Proteins in interstitial fluid from human cutaneous squamous cell carcinoma biopsies [1-449 of 2246]

Interstitial fluid bathes the cells of a tumour and carries both plasma-derived proteins and proteins secreted or released by tumour and stromal cells. Here, surgical biopsies of cutaneous squamous cell carcinoma were washed to remove blood. Each biopsy was split in half. One half was cut into small pieces and eluted in buffered saline with protease inhibitors. The other was centrifuged intact at high force through a filter to collect the fluid. Fluid from both extraction methods is combined here.

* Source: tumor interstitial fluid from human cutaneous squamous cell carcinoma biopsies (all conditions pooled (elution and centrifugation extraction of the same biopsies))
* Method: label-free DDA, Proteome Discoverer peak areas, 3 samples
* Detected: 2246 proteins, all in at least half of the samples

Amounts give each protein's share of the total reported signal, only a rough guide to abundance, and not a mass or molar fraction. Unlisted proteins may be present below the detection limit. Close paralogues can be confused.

gene	share (%)
ALB	12
S100A8	3.5
FABP5	3.5
S100A9	3.5
P0DOX5	2.9
RPS27A	1.6
SFN	1.5
GAPDH	1.4
TMSB10	1.4
HBB	1.3
S100A7	1.3
HBA1	1.3
ENO1	1.2
IGLC2	1.2
PFN1	0.97
PPIA	0.96
PKM	0.91
EEF1A1	0.81
CFL1	0.81
YWHAZ	0.81
S100A6	0.79
LDHA	0.72
ALDOA	0.7
IGHG2	0.7
WARS1	0.66
S100A2	0.65
HP	0.65
TF	0.63
TPI1	0.58
APOA1	0.57
GSTP1	0.55
TMSB4X	0.55
IGHA1	0.53
TXN	0.51
S100A11	0.51
PGK1	0.43
IGKC	0.4
SERPINA1	0.39
KRT18	0.38
TAGLN2	0.37
CSTB	0.35
PGAM1	0.34
ORM1	0.34
PRDX1	0.32
CALM1	0.32
CSTA	0.31
FGG	0.31
ANXA1	0.29
IGHG3	0.29
HPX	0.27
HSPA8	0.26
SPRR1B	0.26
PTMA	0.25
TYMP	0.25
FGB	0.25
HSP90AA1	0.24
HSP90AB1	0.23
ARHGDIA	0.23
FGA	0.22
ANXA5	0.22
EEF2	0.21
YWHAE	0.21
SOD1	0.2
CAP1	0.2
HSPB1	0.19
PSME1	0.19
AHNAK	0.19
ANXA2	0.19
CRABP2	0.19
YWHAB	0.19
ALDOC	0.19
YWHAQ	0.18
LCP1	0.18
MSN	0.18
ARHGDIB	0.17
SERPINB5	0.17
CALML3	0.17
IVL	0.17
FSCN1	0.17
APOA2	0.16
CLIC1	0.16
EZR	0.16
HSPA6	0.16
RAN	0.16
EEF1G	0.15
KRT14	0.15
SERPINB3	0.15
TTR	0.15
GSN	0.15
MYL6	0.14
HNRNPA2B1	0.14
IGHA2	0.14
TUBA1B	0.14
CAPG	0.13
SET	0.13
SERPINB4	0.13
TUBB4B	0.13
CASP14	0.13
NME2	0.13
TUBA4A	0.13
VIM	0.13
HSPA1B	0.13
SH3BGRL3	0.13
GDI2	0.13
STAT1	0.13
RPLP2	0.13
TUBB	0.13
TPM4	0.13
TKT	0.12
PEBP1	0.12
RAB18	0.12
HNRNPA1	0.12
TXNDC17	0.12
HNRNPK	0.12
PPA1	0.12
EEF1B2	0.11
FKBP1A	0.11
LDHB	0.11
TPT1	0.11
FLNA	0.11
EIF5A	0.11
WDR1	0.11
EEF1D	0.11
C3	0.11
PRDX5	0.11
TALDO1	0.11
DBI	0.11
HNRNPD	0.11
PSME2	0.11
PARK7	0.11
FABP4	0.11
PRDX6	0.11
TUBB4A	0.11
S100A4	0.11
NDRG1	0.11
MIF	0.1
SERPINA12	0.1
ORM2	0.1
GBP1	0.1
DSTN	0.1
LAP3	0.1
GSTO1	0.1
GPI	0.1
COTL1	0.1
EML6	0.1
S100A10	0.098
YWHAG	0.098
CORO1A	0.098
HMGB1	0.097
PGD	0.093
CROCC	0.092
IGKV3D-11	0.092
CAPZB	0.091
CALR	0.09
SUB1	0.086
PSMA5	0.086
HDGF	0.086
SUMO2	0.085
S100A12	0.085
KRT17	0.084
CA2	0.084
GC	0.084
ACTB	0.084
NCL	0.083
SPTBN4	0.083
PRDX2	0.083
A2M	0.082
AHSG	0.081
TPM3	0.08
CAPZA1	0.08
MDH1	0.079
P0DOX8	0.079
PMP2	0.078
NPM1	0.077
PRPH	0.077
RAB6A	0.077
VCP	0.077
IGKV3-20	0.076
HSPA5	0.075
LGALS7	0.075
KRT8	0.074
DES	0.074
ACTR3	0.073
ACTN1	0.073
LUM	0.073
ANXA8L1	0.071
RANBP2	0.071
PLS3	0.071
ADH7	0.069
TNC	0.069
EIF4A1	0.069
RNH1	0.069
ACTR2	0.069
CD44	0.068
CCDC57	0.068
KAT2B	0.068
ACTN4	0.068
LGALS1	0.068
MARCKS	0.067
RPLP1	0.067
TPM1	0.067
P4HB	0.067
NAMPT	0.066
MTPN	0.065
KRT6A	0.064
KRT5	0.064
CNDP2	0.063
PTGES3	0.063
HNRNPA0	0.063
CBR1	0.062
HINT1	0.061
LCN2	0.061
DEFA1	0.06
PCBP1	0.06
NME1	0.059
IGHV4-39	0.059
ARPC1B	0.059
SERPINB1	0.059
CALML5	0.059
PSAP	0.059
STIP1	0.059
MYH9	0.057
CYCS	0.056
IDH1	0.056
PSMA6	0.056
ABRACL	0.056
LASP1	0.056
RPS8	0.056
LTF	0.055
B2M	0.055
DYNLL1	0.055
PZP	0.055
DNAH1	0.055
IQGAP1	0.054
TET1	0.054
KNG1	0.054
ARPC4	0.054
SDC1	0.054
ANXA4	0.054
AKR1B10	0.053
FLNC	0.053
UBA1	0.053
ADH5	0.052
YWHAH	0.052
APOH	0.052
MAP4	0.051
SPRR2A	0.051
RHOA	0.051
AKR1A1	0.05
PSMA1	0.05
ARPC2	0.05
RPS12	0.05
IGLV3-27	0.049
KRT10	0.048
UBE2N	0.048
CP	0.048
HSP90B1	0.048
PSMA3	0.048
H3C1	0.048
MYH14	0.047
TAGLN	0.047
PSMA4	0.047
VCL	0.046
IGHM	0.046
ANP32B	0.046
UBE2L3	0.046
PNP	0.046
ACTG1	0.045
PSMA7	0.045
IGHV3-30-5	0.045
RAD23B	0.044
AHCY	0.044
F13A1	0.044
HMGN1	0.044
RALYL	0.043
HNRNPA3	0.043
EFHD2	0.043
PPID	0.042
KRT6C	0.042
CDC37	0.042
RAC1	0.042
APEX1	0.041
PDLIM1	0.041
ARPC5	0.041
PDIA3	0.041
IGLV3-25	0.041
CAST	0.041
NACA	0.04
ANP32A	0.04
IGHV3-9	0.04
NUTF2	0.04
S100P	0.04
NEDD8	0.039
TBCA	0.039
KIAA1217	0.039
S100A7A	0.039
PSMB1	0.039
MYL12B	0.039
RPL12	0.039
CAPN1	0.038
AHNAK2	0.038
IGLV1-51	0.038
FLNB	0.038
IGKV4-1	0.038
CARHSP1	0.038
NAGK	0.038
IGKV2-24	0.038
PA2G4	0.038
PTK2B	0.037
IGHV3-7	0.037
PYCARD	0.037
LYZ	0.037
HNRNPC	0.037
PANK4	0.037
UBE2I	0.037
PSMB8	0.037
CTSB	0.036
JPT1	0.036
PLIN3	0.036
STMN1	0.036
TGFBI	0.036
SPRR1A	0.036
SSB	0.036
RAB7A	0.035
HSPA4	0.035
RAB11B	0.035
AKR1B1	0.035
UGP2	0.035
CFB	0.035
TUBB2A	0.035
RPLP0	0.035
MAT2A	0.035
KRT6B	0.035
TPD52L2	0.035
P0DOX2	0.035
ATOX1	0.034
RANBP1	0.034
IGHG4	0.034
PPIB	0.034
CAND1	0.034
ARPC3	0.033
NANS	0.033
H1-2	0.033
PGM2	0.033
EIF4H	0.033
OTUB1	0.032
RPSA	0.032
SRSF1	0.032
NUCKS1	0.032
RPS28	0.032
CORO1C	0.032
IGLV3-21	0.032
P0DOX7	0.032
MAPRE1	0.032
RPL10A	0.032
CYRIB	0.032
PPP2R1A	0.032
CBX3	0.032
CMPK1	0.032
RPS3	0.032
RPS3A	0.031
SRSF3	0.031
H2AC4	0.031
HMGB2	0.031
XRCC5	0.031
HNRNPU	0.031
SYNCRIP	0.031
APOA4	0.031
SEPTIN7	0.031
ESD	0.031
SKP1	0.03
RRBP1	0.03
XRCC6	0.03
IGLV3-10	0.03
BLVRB	0.029
RAB35	0.029
MT2A	0.029
ARF3	0.029
IGKV2-30	0.029
PEA15	0.029
PTMS	0.029
H1-5	0.029
RACK1	0.029
SH3BGRL	0.029
DPYSL2	0.029
RPL23A	0.028
ST13	0.028
GLO1	0.028
APRT	0.028
STIM1	0.028
CFH	0.028
NAA16	0.028
KARS1	0.028
NAP1L1	0.027
APCS	0.027
SERBP1	0.027
ADK	0.027
BLVRA	0.027
SERPINC1	0.027
CDV3	0.027
CLTC	0.027
CCDC180	0.027
AKR1B15	0.027
LSP1	0.027
IGHV1-69	0.027
PAFAH1B2	0.027
RPS19	0.027
PABPC1	0.027
HSPH1	0.026
CTSD	0.026
CALD1	0.026
SARS1	0.026
CAPNS1	0.026
ANXA3	0.026
H1-4	0.026
SPRR2D	0.026
ANXA7	0.026
YBX1	0.026
GBP2	0.026
CIP2A	0.026
PSMB9	0.026
CCT8	0.026
COL1A1	0.025
NSFL1C	0.025
RPL22	0.025
TLN1	0.025
EFCAB5	0.025
LTA4H	0.025
RPL35	0.025
PYGL	0.025
ISG15	0.025
LYPD3	0.025
TCHH	0.025
UBE2V1	0.025
PEAK1	0.025
ARCN1	0.025
POSTN	0.025
DNAH8	0.025
PAICS	0.025
HBD	0.024
ANXA6	0.024
RPL5	0.024
CCT3	0.024
CDC42	0.024
KRT16	0.024
EIF2S3	0.024
ASS1	0.024
GOLGB1	0.024
NNMT	0.024

Plasma proteins such as albumin, immunoglobulins, haptoglobin, transferrin and apolipoprotein A-I sit alongside proteins typical of stratified squamous epithelium. These include S100A8/S100A9, psoriasin (S100A7), FABP5, 14-3-3 sigma and cystatin A. Abundant glycolytic and cytoskeletal proteins such as GAPDH, enolase, profilin and cofilin point to leakage from damaged cells during handling, and haemoglobin shows that some blood remained despite washing.